# TG 16:0_38:2

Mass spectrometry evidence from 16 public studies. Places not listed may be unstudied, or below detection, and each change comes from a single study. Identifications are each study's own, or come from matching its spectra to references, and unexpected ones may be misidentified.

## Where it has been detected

  blood plasma (Homo sapiens) — 4 studies
  liver (Mus musculus) — 2 studies
  blood serum (Bos taurus) — 1 study
  blood serum (Homo sapiens) — 1 study
  umbilical cord blood plasma (Homo sapiens) — 1 study
  MCF-7 cells (Homo sapiens) — 1 study
  T-47D cells (Homo sapiens) — 1 study
  A549 cells (Homo sapiens) — 1 study
  bone marrow-derived macrophages (Mus musculus) — 1 study
  liver tumor (Mus musculus) — 1 study
  blood plasma (Mus musculus) — 1 study
  white adipose tissue (Myotis lucifugus) — 1 study
  liver (Rattus norvegicus) — 1 study

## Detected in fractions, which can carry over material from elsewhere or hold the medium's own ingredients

  SH-SY5Y cells, endolysosomes (Homo sapiens) — 1 study

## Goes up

  bone marrow-derived macrophages from male C57BL/6J mice | acetylated LDL preload vs untreated | 10× (n=4)
  bone marrow-derived macrophages from male C57BL/6J mice | TLR2 ligand (48 h) vs untreated | 2.4× (n=4)
  bone marrow-derived macrophages from male C57BL/6J mice | TLR3 ligand (48 h) vs untreated | 20× (n=4)
  bone marrow-derived macrophages from male C57BL/6J mice | TLR4 ligand (48 h) vs untreated | 35× (n=4); this study has 5 more such comparisons
  bone marrow-derived macrophages differentiated in culture from C57BL/6J mice | TLR3 ligand (24 h) vs untreated | 2.4× (n=4)
  bone marrow-derived macrophages differentiated in culture from C57BL/6J mice | TLR4 ligand (24 h) vs untreated | 2.3× (n=4)
  bone marrow-derived macrophages differentiated in culture from C57BL/6J mice | TLR2 ligand (48 h) vs untreated | 3.1× (n=4)
  bone marrow-derived macrophages differentiated in culture from C57BL/6J mice | TLR3 ligand (48 h) vs untreated | 12× (n=4); this study has 3 more such comparisons
  bone marrow-derived macrophages from C57BL/6J mice | TLR2 ligand (48 h) vs untreated, wild type | 3.7× (n=4)
  bone marrow-derived macrophages from C57BL/6J mice | TLR3 ligand (48 h) vs untreated, wild type | 8.5× (n=3)
  bone marrow-derived macrophages from C57BL/6J mice | TLR4 ligand (48 h) vs untreated, wild type | 12× (n=4)
  bone marrow-derived macrophages from C57BL/6J mice | TLR2 ligand (48 h) vs untreated, TRIF knockout | 3.5× (n=4); this study has 2 more such comparisons
  bone marrow-derived macrophages from C57BL/6J mice | TLR2 ligand (48 h) vs untreated | 3.6× (n=4)
  bone marrow-derived macrophages from C57BL/6J mice | TLR3 ligand (48 h) vs untreated | 24× (n=4)
  bone marrow-derived macrophages from C57BL/6J mice | TLR4 ligand (48 h) vs untreated | 15× (n=4)
  bone marrow-derived macrophages from C57BL/6J mice | TLR7 ligand (48 h) vs untreated | 12× (n=4); this study has 2 more such comparisons
  bone marrow-derived macrophages from C57BL/6J mice, wild-type | interferon-gamma vs untreated | 1.9× (n=4)
  bone marrow-derived macrophages from C57BL/6J mice, wild-type | TLR3 ligand vs untreated | 6.6× (n=4)
  bone marrow-derived macrophages from C57BL/6J mice, wild-type | TLR4 ligand vs untreated | 4.9× (n=4)
  bone marrow-derived macrophages from C57BL/6J mice, wild-type | TLR4 ligand plus interferon-gamma vs untreated | 7.4× (n=4); this study has 3 more such comparisons
  liver of adult male C57BL/6N mice | high fat diet vs control diet, both PBS injected | 9.9× (n=4)
  liver of adult male mice | chronic 10% CCl4 vs olive oil control | 1.8× (n=6)
  human MCF-7 breast cancer cells | palbociclib (200 nM, 7 days) vs DMSO | 2.1× (n=4)
  human MCF-7 breast cancer cells | giredestrant plus palbociclib (7 days) vs DMSO | 2.9× (n=4)

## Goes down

  human MCF-7 breast cancer cells | giredestrant (14 days) vs DMSO | 1.6× (n=4)
  human T-47D breast cancer cells | giredestrant (1 nM, 7 days) vs DMSO | 2.1× (n=4)
  human T-47D breast cancer cells | giredestrant plus palbociclib (7 days) vs DMSO | 4.5× (n=4)